XP_020929234.1 (dihydropyrimidinase-related protein 2 isoform X2) in Sus scrofa

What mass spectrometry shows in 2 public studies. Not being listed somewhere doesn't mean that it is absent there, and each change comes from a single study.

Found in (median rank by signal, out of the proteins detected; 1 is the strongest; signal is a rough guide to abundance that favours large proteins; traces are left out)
• skeletal muscle (thigh); #330 of 1700 (1 study)
• skeletal muscle; #380 of 1800 (2 studies, 330 to 420)
• skeletal muscle (upper arm); #360 of 1600 (1 study)
• heart; #340 of 1300 (2 studies, 290 to 400)

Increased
• DMD exon 52 deletion vs wild type, younger than 1 week [skeletal muscle of domestic pigs]: 1.6x (n=4)